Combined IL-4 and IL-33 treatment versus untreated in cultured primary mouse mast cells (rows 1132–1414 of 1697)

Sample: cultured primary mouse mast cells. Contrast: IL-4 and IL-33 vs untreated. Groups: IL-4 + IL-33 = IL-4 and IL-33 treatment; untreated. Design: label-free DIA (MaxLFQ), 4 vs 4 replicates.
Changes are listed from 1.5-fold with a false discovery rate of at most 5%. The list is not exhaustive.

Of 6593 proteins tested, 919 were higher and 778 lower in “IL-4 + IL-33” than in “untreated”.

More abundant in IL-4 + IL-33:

| Symbol | Name | Fold | Same direction in |
| --- | --- | --- | --- |
| Pin1 | Peptidyl-prolyl cis-trans isomerase NIMA-interacting 1 | 1.7-fold | 4/4 |
| Pecam1 | Platelet endothelial cell adhesion molecule | 1.7-fold | 4/4 |
| Srsf6 | Serine/arginine-rich splicing factor 6 | 1.7-fold | 4/4 |
| Cyb5a | Cytochrome b5 | 1.7-fold | 4/4 |
| Cmpk1 | UMP-CMP kinase | 1.7-fold | 4/4 |
| Cyp11a1 | Cholesterol side-chain cleavage enzyme, mitochondrial | 1.7-fold | 4/4 |
| Vbp1 | Prefoldin subunit 3 | 1.7-fold | 4/4 |
| Btd | Biotinidase | 1.7-fold | 4/4 |
| Gpm6a | Neuronal membrane glycoprotein M6-a | 1.7-fold | 4/4 |
| Acss2 | Acetyl-coenzyme A synthetase, cytoplasmic | 1.7-fold | 4/4 |
| Ids | Iduronate 2-sulfatase | 1.7-fold | 4/4 |
| Ebp | 3-beta-hydroxysteroid-Delta(8),Delta(7)-isomerase | 1.7-fold | 4/4 |
| Stx7 | Syntaxin-7 | 1.7-fold | 4/4 |
| Pgk1 | Phosphoglycerate kinase 1 | 1.7-fold | 4/4 |
| Jund | Transcription factor JunD | 1.7-fold | 4/4 |
| Cyp4f14 | Leukotriene-B4 omega-hydroxylase 3 | 1.7-fold | 4/4 |
| Far1 | Fatty acyl-CoA reductase 1 | 1.7-fold | 4/4 |
| Tmod3 | Tropomodulin-3 | 1.7-fold | 4/4 |
| Hsd17b7 | 3-keto-steroid reductase/17-beta-hydroxysteroid dehydrogenase 7 | 1.7-fold | 4/4 |
| Fgl2 | Fibroleukin | 1.7-fold | 4/4 |
| Glo1 | Lactoylglutathione lyase | 1.7-fold | 4/4 |
| Wdfy1 | WD repeat and FYVE domain-containing protein 1 | 1.7-fold | 4/4 |
| Prkra | Interferon-inducible double-stranded RNA-dependent protein kinase activator A | 1.7-fold | 4/4 |
| Nenf | Neudesin | 1.7-fold | 4/4 |
| Myl6 | Myosin light polypeptide 6 | 1.7-fold | 4/4 |
| Stau1 | Double-stranded RNA-binding protein Staufen homolog 1 | 1.7-fold | 4/4 |
| Ube2k | Ubiquitin-conjugating enzyme E2 K | 1.7-fold | 4/4 |
| Vma22 | Vacuolar ATPase assembly protein VMA22 | 1.7-fold | 4/4 |
| Galnt1 | Polypeptide N-acetylgalactosaminyltransferase 1 | 1.7-fold | 4/4 |
| Ripk2 | Receptor-interacting serine/threonine-protein kinase 2 | 1.7-fold | 4/4 |
| Arfgap3 | ADP-ribosylation factor GTPase-activating protein 3 | 1.7-fold | 4/4 |
| Senp8 | Sentrin-specific protease 8 | 1.7-fold | 4/4 |
| Cox4i1 | Cytochrome c oxidase subunit 4 isoform 1, mitochondrial | 1.7-fold | 4/4 |
| Fam3c | Protein FAM3C | 1.7-fold | 4/4 |
| Inpp4b | Type II inositol 3,4-bisphosphate 4-phosphatase | 1.7-fold | 4/4 |
| Rnaset2a/Rnaset2b | Ribonuclease T2-A | 1.7-fold | 4/4 |
| Gpr107 | Protein GPR107 | 1.7-fold | 4/4 |
| Clic4 | Chloride intracellular channel protein 4 | 1.7-fold | 4/4 |
| Sec62 | Translocation protein SEC62 | 1.7-fold | 4/4 |
| Rpl28 | Large ribosomal subunit protein eL28 | 1.7-fold | 4/4 |
| Atp5mf | ATP synthase F(0) complex subunit f, mitochondrial | 1.7-fold | 4/4 |
| Atox1 | Copper transport protein ATOX1 | 1.7-fold | 4/4 |
| Tap2 | Antigen peptide transporter 2 | 1.7-fold | 4/4 |
| Sbds | Ribosome maturation protein SBDS | 1.7-fold | 4/4 |
| Rps21 | Small ribosomal subunit protein eS21 | 1.7-fold | 4/4 |
| Hnrnph1 | Heterogeneous nuclear ribonucleoprotein H | 1.7-fold | 4/4 |
| Plekha2 | Pleckstrin homology domain-containing family A member 2 | 1.7-fold | 4/4 |
| Nqo1 | NAD(P)H dehydrogenase [quinone] 1 | 1.7-fold | 4/4 |
| Slc20a2 | Sodium-dependent phosphate transporter 2 | 1.7-fold | 4/4 |
| Rnf130 | E3 ubiquitin-protein ligase RNF130 | 1.7-fold | 4/4 |
| Ubl5 | Ubiquitin-like protein 5 | 1.7-fold | 4/4 |
| Faah | Fatty-acid amide hydrolase 1 | 1.7-fold | 4/4 |
| Dynlrb1 | Dynein light chain roadblock-type 1 | 1.7-fold | 4/4 |
| Snu13 | NHP2-like protein 1 | 1.7-fold | 4/4 |
| Cep43 | Centrosomal protein 43 | 1.7-fold | 4/4 |
| Bet1 | BET1 homolog | 1.7-fold | 4/4 |
| Ppcs | Phosphopantothenate--cysteine ligase | 1.7-fold | 4/4 |
| Trim16 | Tripartite motif-containing protein 16 | 1.7-fold | 4/4 |
| Snw1 | SNW domain-containing protein 1 | 1.7-fold | 4/4 |
| Ptbp2 | Polypyrimidine tract-binding protein 2 | 1.7-fold | 4/4 |
| Sri | Sorcin | 1.7-fold | 4/4 |
| Kras | GTPase KRas | 1.7-fold | 4/4 |
| Mavs | Mitochondrial antiviral-signaling protein | 1.7-fold | 4/4 |
| Relb | Transcription factor RelB | 1.7-fold | 4/4 |
| Ier3 | Radiation-inducible immediate-early gene IEX-1 | 1.7-fold | 4/4 |
| Cd151 | CD151 antigen | 1.7-fold | 4/4 |
| Traf3 | TNF receptor-associated factor 3 | 1.7-fold | 4/4 |
| Cr1l | Complement component receptor 1-like protein | 1.7-fold | 4/4 |
| Golph3 | Golgi phosphoprotein 3 | 1.7-fold | 4/4 |
| Samsn1 | SAM domain-containing protein SAMSN-1 | 1.7-fold | 4/4 |
| Vapa | Vesicle-associated membrane protein-associated protein A | 1.7-fold | 4/4 |
| Itgav | Integrin alpha-V | 1.7-fold | 4/4 |
| Dnajb4 | DnaJ homolog subfamily B member 4 | 1.7-fold | 4/4 |
| Ube2l3 | Ubiquitin-conjugating enzyme E2 L3 | 1.7-fold | 4/4 |
| Rpl30 | Large ribosomal subunit protein eL30 | 1.7-fold | 4/4 |
| Cmtm7 | CKLF-like MARVEL transmembrane domain-containing protein 7 | 1.7-fold | 4/4 |
| Dnase2 | Deoxyribonuclease-2-alpha | 1.7-fold | 4/4 |
| Snrnp70 | U1 small nuclear ribonucleoprotein 70 kDa | 1.7-fold | 4/4 |
| Slc45a3 | Solute carrier family 45 member 3 | 1.7-fold | 4/4 |
| Src | Proto-oncogene tyrosine-protein kinase Src | 1.7-fold | 4/4 |
| Ptprj | Receptor-type tyrosine-protein phosphatase eta | 1.7-fold | 4/4 |
| Tmed5 | Transmembrane emp24 domain-containing protein 5 | 1.6-fold | 4/4 |
| Gtf2e2 | General transcription factor IIE subunit 2 | 1.6-fold | 4/4 |
| Tspan13 | Tetraspanin-13 | 1.6-fold | 4/4 |
| Atp1a1 | Sodium/potassium-transporting ATPase subunit alpha-1 | 1.6-fold | 4/4 |
| Tram1 | Translocating chain-associated membrane protein 1 | 1.6-fold | 4/4 |
| Tvp23b | Golgi apparatus membrane protein TVP23 homolog B | 1.6-fold | 4/4 |
| Rpl23a | Large ribosomal subunit protein uL23 | 1.6-fold | 4/4 |
| Acta1 | Actin, alpha skeletal muscle | 1.6-fold | 4/4 |
| Znrf2 | E3 ubiquitin-protein ligase ZNRF2 | 1.6-fold | 4/4 |
| Tmem181a | Transmembrane protein 181A | 1.6-fold | 4/4 |
| Ctsb | Cathepsin B | 1.6-fold | 4/4 |
| Rps7 | Small ribosomal subunit protein eS7 | 1.6-fold | 4/4 |
| Pomp | Proteasome maturation protein | 1.6-fold | 4/4 |
| Rsl24d1 | Probable ribosome biogenesis protein RLP24 | 1.6-fold | 4/4 |
| Cfp | Properdin | 1.6-fold | 4/4 |
| Hnrnpa0 | Heterogeneous nuclear ribonucleoprotein A0 | 1.6-fold | 4/4 |
| Dnajc3 | DnaJ homolog subfamily C member 3 | 1.6-fold | 4/4 |
| Fip1l1 | Pre-mRNA 3'-end-processing factor FIP1 | 1.6-fold | 4/4 |
| Arhgap4 | Rho GTPase-activating protein 4 | 1.6-fold | 4/4 |
| Lbr | Delta(14)-sterol reductase LBR | 1.6-fold | 4/4 |
| Pilrb | Paired immunoglobulin-like type 2 receptor beta | 1.6-fold | 4/4 |
| Vamp7 | Vesicle-associated membrane protein 7 | 1.6-fold | 4/4 |
| Slc2a9 | Solute carrier family 2, facilitated glucose transporter member 9 | 1.6-fold | 4/4 |
| Pfn1 | Profilin-1 | 1.6-fold | 4/4 |
| Q3U7U4 | Transmembrane protein C1orf162 homolog | 1.6-fold | 4/4 |
| Cd9 | CD9 antigen | 1.6-fold | 4/4 |
| Phpt1 | 14 kDa phosphohistidine phosphatase | 1.6-fold | 4/4 |
| Nap1l1 | Nucleosome assembly protein 1-like 1 | 1.6-fold | 4/4 |
| Hgh1 | Protein HGH1 homolog | 1.6-fold | 4/4 |
| Cox7a2 | Cytochrome c oxidase subunit 7A2, mitochondrial | 1.6-fold | 4/4 |
| Glb1l | Beta-galactosidase-1-like protein | 1.6-fold | 4/4 |
| Surf4 | Surfeit locus protein 4 | 1.6-fold | 4/4 |
| Emc2 | ER membrane protein complex subunit 2 | 1.6-fold | 4/4 |
| Irgq | Immunity-related GTPase family Q protein | 1.6-fold | 4/4 |
| Fcgr3 | Low affinity immunoglobulin gamma Fc region receptor III | 1.6-fold | 4/4 |
| Tbca | Tubulin-specific chaperone A | 1.6-fold | 4/4 |
| Natd1 | Protein NATD1 | 1.6-fold | 4/4 |
| Nkiras2 | NF-kappa-B inhibitor-interacting Ras-like protein 2 | 1.6-fold | 4/4 |
| Q5EBG8 | Uncharacterized protein C1orf50 homolog | 1.6-fold | 4/4 |
| Bad | Bcl2-associated agonist of cell death | 1.6-fold | 4/4 |
| Eef1d | Elongation factor 1-delta | 1.6-fold | 4/4 |
| Ckb | Creatine kinase B-type | 1.6-fold | 4/4 |
| Stip1 | Stress-induced-phosphoprotein 1 | 1.6-fold | 4/4 |
| Ifi30 | Gamma-interferon-inducible lysosomal thiol reductase | 1.6-fold | 4/4 |
| Deptor | DEP domain-containing mTOR-interacting protein | 1.6-fold | 3/3 |
| Yae1d1 | Yae1 domain-containing 1 | 1.6-fold | 4/4 |
| Inip | SOSS complex subunit C | 1.6-fold | 4/4 |
| Slc35f6 | Solute carrier family 35 member F6 | 1.6-fold | 4/4 |
| Chmp4b | Charged multivesicular body protein 4b | 1.6-fold | 4/4 |
| Rhoa | Transforming protein RhoA | 1.6-fold | 4/4 |
| Ten1 | CST complex subunit TEN1 | 1.6-fold | 4/4 |
| Hsp90b1 | Endoplasmin | 1.6-fold | 4/4 |
| Mrpl14 | Large ribosomal subunit protein uL14m | 1.6-fold | 4/4 |
| Nufip2 | FMR1-interacting protein NUFIP2 | 1.6-fold | 4/4 |
| Ktn1 | Kinectin | 1.6-fold | 4/4 |
| Ssr1 | Translocon-associated protein subunit alpha | 1.6-fold | 4/4 |
| Naa38 | N-alpha-acetyltransferase 38, NatC auxiliary subunit | 1.6-fold | 4/4 |
| Tpm3 | Tropomyosin alpha-3 chain | 1.6-fold | 4/4 |
| Atp6v1e1 | V-type proton ATPase subunit E 1 | 1.6-fold | 4/4 |
| Hmgcs1 | Hydroxymethylglutaryl-CoA synthase, cytoplasmic | 1.6-fold | 4/4 |
| Rmdn3 | Regulator of microtubule dynamics protein 3 | 1.6-fold | 4/4 |

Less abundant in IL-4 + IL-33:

| Symbol | Description | Fold | Same direction in |
| --- | --- | --- | --- |
| Sec24b | Sec24-related gene family, member B (S. cerevisiae) | 1.6-fold | 4/4 |
| Tet1 | Methylcytosine dioxygenase TET1 | 1.6-fold | 4/4 |
| Wiz | Protein Wiz | 1.6-fold | 4/4 |
| Me2 | NAD-dependent malic enzyme, mitochondrial | 1.6-fold | 4/4 |
| Rad21 | Double-strand-break repair protein rad21 homolog | 1.6-fold | 4/4 |
| Rbm25 | RNA-binding protein 25 | 1.6-fold | 4/4 |
| Mrpl9 | Large ribosomal subunit protein bL9m | 1.6-fold | 4/4 |
| Lancl1 | Glutathione S-transferase LANCL1 | 1.6-fold | 4/4 |
| Kif2c | Kinesin-like protein KIF2C | 1.6-fold | 4/4 |
| Aars2 | Alanine--tRNA ligase, mitochondrial | 1.6-fold | 4/4 |
| Cyria | CYFIP-related Rac1 interactor A | 1.6-fold | 4/4 |
| Usp32 | Ubiquitin carboxyl-terminal hydrolase 32 | 1.6-fold | 3/3 |
| Antxr2 | Anthrax toxin receptor 2 | 1.6-fold | 4/4 |
| Ttc7b | Tetratricopeptide repeat protein 7B | 1.6-fold | 4/4 |
| Pds5a | Sister chromatid cohesion protein PDS5 homolog A | 1.6-fold | 4/4 |
| Gtf3c2 | General transcription factor 3C polypeptide 2 | 1.6-fold | 4/4 |
| Mdn1 | Midasin | 1.6-fold | 4/4 |
| Nkap | NF-kappa-B-activating protein | 1.6-fold | 4/4 |
| Mtrex | Exosome RNA helicase MTR4 | 1.6-fold | 4/4 |
| Ccdc71l | Coiled-coil domain-containing 71-like | 1.6-fold | 4/4 |
| Nectin1 | Nectin-1 | 1.6-fold | 4/4 |
| Gga2 | ADP-ribosylation factor-binding protein GGA2 | 1.6-fold | 4/4 |
| Eno3 | Beta-enolase | 1.6-fold | 4/4 |
| Aldh2 | Aldehyde dehydrogenase, mitochondrial | 1.6-fold | 4/4 |
| Clpp | ATP-dependent Clp protease proteolytic subunit, mitochondrial | 1.6-fold | 4/4 |
| Gtf3c1 | General transcription factor 3C polypeptide 1 | 1.6-fold | 4/4 |
| Ppp2r3a | 3222402P14Rik protein | 1.6-fold | 4/4 |
| Hp1bp3 | Heterochromatin protein 1-binding protein 3 | 1.6-fold | 4/4 |
| Nkrf | NF-kappa-B-repressing factor | 1.6-fold | 4/4 |
| Mtr | Methionine synthase | 1.6-fold | 4/4 |
| Stk17b | Serine/threonine-protein kinase 17B | 1.6-fold | 4/4 |
| Smarca2 | SWI/SNF-related matrix-associated actin-dependent regulator of chromatin subfamily A member 2 | 1.6-fold | 4/4 |
| Znf655 | Zinc finger protein 655 | 1.6-fold | 4/4 |
| Gnaz | Guanine nucleotide-binding protein G(z) subunit alpha | 1.6-fold | 4/4 |
| Diablo | Diablo IAP-binding mitochondrial protein | 1.6-fold | 4/4 |
| Isg20l2 | Interferon-stimulated 20 kDa exonuclease-like 2 | 1.6-fold | 4/4 |
| Tnrc6c | Trinucleotide repeat-containing gene 6C protein | 1.6-fold | 4/4 |
| Ncam1 | Neural cell adhesion molecule 1 | 1.6-fold | 4/4 |
| Radx | RPA-related protein RADX | 1.6-fold | 4/4 |
| Cbx6 | Chromobox protein homolog 6 | 1.6-fold | 4/4 |
| Celf1 | CUGBP Elav-like family member 1 | 1.6-fold | 4/4 |
| Map4k5 | Mitogen-activated protein kinase kinase kinase kinase 5 | 1.6-fold | 4/4 |
| Plcl2 | Inactive phospholipase C-like protein 2 | 1.6-fold | 4/4 |
| Smarca4 | SWI/SNF-related matrix-associated actin-dependent regulator of chromatin subfamily A member 4 | 1.6-fold | 4/4 |
| Plekhh2 | Pleckstrin homology domain-containing family H member 2 | 1.6-fold | 4/4 |
| Rps6kc1 | Ribosomal protein S6 kinase delta-1 | 1.6-fold | 4/4 |
| Itga6 | Integrin alpha-6 | 1.6-fold | 4/4 |
| Ambra1 | Activating molecule in BECN1-regulated autophagy protein 1 | 1.6-fold | 4/4 |
| Eri3 | ERI1 exoribonuclease 3 | 1.6-fold | 4/4 |
| Nfs1 | Cysteine desulfurase | 1.6-fold | 4/4 |
| Trmt6 | tRNA (adenine(58)-N(1))-methyltransferase non-catalytic subunit TRM6 | 1.6-fold | 4/4 |
| Lin37 | Protein lin-37 homolog | 1.6-fold | 4/4 |
| Fn3krp | Ketosamine-3-kinase | 1.6-fold | 4/4 |
| Wls | Protein wntless homolog | 1.6-fold | 4/4 |
| RO60 | RNA-binding protein Ro60 | 1.6-fold | 4/4 |
| Zbtb2 | Zinc finger and BTB domain-containing 2 | 1.6-fold | 4/4 |
| Mrps5 | Small ribosomal subunit protein uS5m | 1.6-fold | 4/4 |
| Clspn | Claspin | 1.6-fold | 4/4 |
| Lmf1 | Lipase maturation factor 1 | 1.6-fold | 2/2 |
| Chd3 | DNA helicase | 1.6-fold | 4/4 |
| Bptf | Bromodomain PHD finger transcription factor | 1.6-fold | 4/4 |
| Tm6sf1 | Transmembrane 6 superfamily member 1 | 1.6-fold | 4/4 |
| Polr3a | DNA-directed RNA polymerase subunit | 1.6-fold | 4/4 |
| Nme2 | Nucleoside diphosphate kinase B | 1.6-fold | 4/4 |
| Senp3 | Sentrin-specific protease 3 | 1.6-fold | 4/4 |
| Foxj3 | Forkhead box protein J3 | 1.6-fold | 4/4 |
| Mysm1 | Deubiquitinase MYSM1 | 1.6-fold | 4/4 |
| Cdca2 | Cell division cycle-associated protein 2 | 1.6-fold | 4/4 |
| Nipsnap3b | Protein NipSnap homolog 3B | 1.6-fold | 4/4 |
| C2cd6 | Cation channel sperm-associated targeting subunit tau | 1.6-fold | 2/2 |
| Arsk | Arylsulfatase K | 1.6-fold | 4/4 |
| Arid4a | AT-rich interactive domain-containing protein 4A | 1.6-fold | 4/4 |
| Smc3 | Structural maintenance of chromosomes protein 3 | 1.6-fold | 4/4 |
| Acap3 | ArfGAP with coiled-coil, ankyrin repeat and PH domains 3 | 1.6-fold | 4/4 |
| Tnrc18 | Trinucleotide repeat-containing gene 18 protein | 1.6-fold | 4/4 |
| Tpx2 | Targeting protein for Xklp2 | 1.6-fold | 4/4 |
| Gnl3 | Guanine nucleotide-binding protein-like 3 | 1.6-fold | 4/4 |
| Tha1 | L-threonine aldolase | 1.6-fold | 4/4 |
| Dynll2 | Dynein light chain 2, cytoplasmic | 1.6-fold | 4/4 |
| Hsd3b7 | 3 beta-hydroxysteroid dehydrogenase type 7 | 1.6-fold | 4/4 |
| Zwilch | Protein zwilch homolog | 1.6-fold | 4/4 |
| Kdm4c | Lysine-specific demethylase 4C | 1.6-fold | 4/4 |
| Api5 | Apoptosis inhibitor 5 | 1.6-fold | 4/4 |
| Imp4 | U3 small nucleolar ribonucleoprotein protein IMP4 | 1.6-fold | 4/4 |
| Rnaseh2b | Ribonuclease H2 subunit B | 1.6-fold | 4/4 |
| Gpalpp1 | GPALPP motifs-containing protein 1 | 1.6-fold | 4/4 |
| Gins3 | DNA replication complex GINS protein PSF3 | 1.6-fold | 4/4 |
| Snx9 | Sorting nexin-9 | 1.6-fold | 4/4 |
| Cd99 | CD99 antigen | 1.6-fold | 4/4 |
| Acat1 | Acetyl-CoA acetyltransferase, mitochondrial | 1.6-fold | 4/4 |
| Cutc | Copper homeostasis protein cutC homolog | 1.6-fold | 4/4 |
| Irf2bpl | Probable E3 ubiquitin-protein ligase IRF2BPL | 1.6-fold | 4/4 |
| Chd4 | Chromodomain-helicase-DNA-binding protein 4 | 1.6-fold | 4/4 |
| Mat2b | Methionine adenosyltransferase 2 subunit beta | 1.6-fold | 4/4 |
| Aqr | RNA helicase aquarius | 1.6-fold | 4/4 |
| Lipe | Hormone-sensitive lipase | 1.6-fold | 4/4 |
| Champ1 | Chromosome alignment-maintaining phosphoprotein 1 | 1.6-fold | 4/4 |
| Ercc4 | DNA repair endonuclease XPF | 1.6-fold | 4/4 |
| Lig3 | DNA ligase 3 | 1.6-fold | 4/4 |
| Mcpt4 | Mast cell protease 4 | 1.6-fold | 4/4 |
| Usp39 | Ubiquitin carboxyl-terminal hydrolase 39 | 1.6-fold | 4/4 |
| Phka2 | Phosphorylase b kinase regulatory subunit alpha, liver isoform | 1.6-fold | 4/4 |
| Flot2 | Flotillin-2 | 1.6-fold | 4/4 |
| Hivep2 | Transcription factor HIVEP2 | 1.6-fold | 4/4 |
| Crybg3 | Beta/gamma crystallin domain-containing protein 3 | 1.6-fold | 4/4 |
| Coq8b | Atypical kinase COQ8B, mitochondrial | 1.6-fold | 4/4 |
| Rsbn1 | Lysine-specific demethylase 9 | 1.6-fold | 4/4 |
| Selenbp1 | Methanethiol oxidase | 1.6-fold | 4/4 |
| Wdhd1 | WD repeat and HMG-box DNA-binding protein 1 | 1.6-fold | 4/4 |
| Q8K039 | Uncharacterized protein KIAA1143 homolog | 1.6-fold | 4/4 |
| Smarca5 | SWI/SNF-related matrix-associated actin-dependent regulator of chromatin subfamily A member 5 | 1.6-fold | 4/4 |
| Ndufb4 | NADH dehydrogenase [ubiquinone] 1 beta subcomplex subunit 4 | 1.6-fold | 4/4 |
| Rif1 | Telomere-associated protein RIF1 | 1.6-fold | 4/4 |
| Lamtor2 | Ragulator complex protein LAMTOR2 | 1.6-fold | 4/4 |
| Haus3 | HAUS augmin-like complex subunit 3 | 1.6-fold | 3/3 |
| Zbtb1 | Zinc finger and BTB domain-containing protein 1 | 1.6-fold | 4/4 |
| Plk1 | Serine/threonine-protein kinase PLK1 | 1.6-fold | 4/4 |
| Arid1b | AT-rich interactive domain-containing protein 1B | 1.6-fold | 4/4 |
| Pes1 | Pescadillo homolog | 1.6-fold | 4/4 |
| Klf13 | Krueppel-like factor 13 | 1.6-fold | 4/4 |
| Cdkn2aip | CDKN2A-interacting protein | 1.6-fold | 4/4 |
| Rnf135 | E3 ubiquitin-protein ligase RNF135 | 1.6-fold | 4/4 |
| Ppm1e | Protein phosphatase 1E | 1.6-fold | 4/4 |
| Katnb1 | Katanin p80 WD40 repeat-containing subunit B1 | 1.6-fold | 4/4 |
| Gnaq | Guanine nucleotide-binding protein G(q) subunit alpha | 1.6-fold | 4/4 |
| Gmpr | GMP reductase 1 | 1.6-fold | 4/4 |
| Llgl1 | Lethal(2) giant larvae protein homolog 1 | 1.6-fold | 4/4 |
| Nt5dc2 | 5'-nucleotidase domain-containing 2 | 1.6-fold | 4/4 |
| Phf21a | PHD finger protein 21A | 1.6-fold | 4/4 |
| Flot1 | Flotillin-1 | 1.6-fold | 4/4 |
| Med6 | Mediator of RNA polymerase II transcription subunit 6 | 1.6-fold | 4/4 |
| Rhbdf1 | Inactive rhomboid protein 1 | 1.6-fold | 4/4 |
| Rbmx2 | RNA-binding motif protein, X-linked 2 | 1.6-fold | 4/4 |
| Zfp36l1 | mRNA decay activator protein ZFP36L1 | 1.6-fold | 4/4 |
| Rab32 | Ras-related protein Rab-32 | 1.6-fold | 4/4 |
| Slc25a35 | Solute carrier family 25 member 35 | 1.6-fold | 4/4 |
| Mrps27 | Small ribosomal subunit protein mS27 | 1.6-fold | 4/4 |
| Ncapd2 | Condensin complex subunit 1 | 1.6-fold | 4/4 |
| Osbpl3 | Oxysterol-binding protein-related protein 3 | 1.5-fold | 4/4 |
| Tex10 | Testis-expressed protein 10 | 1.5-fold | 4/4 |
| Dhx37 | DEAH (Asp-Glu-Ala-His) box polypeptide 37 | 1.5-fold | 4/4 |